Caveolae associated protein 2 (CAVIN2), Felis catus

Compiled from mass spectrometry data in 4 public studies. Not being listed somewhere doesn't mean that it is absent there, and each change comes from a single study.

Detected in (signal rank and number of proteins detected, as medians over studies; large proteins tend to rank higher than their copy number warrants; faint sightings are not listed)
heart — rank 210 of 530 (1 study)
connective tissue — rank 630 of 1800 (1 study)
renal medulla — rank 770 of 2400 (1 study)
blood serum — rank 670 of 1600 (1 study)
renal cortex — rank 950 of 2600 (1 study)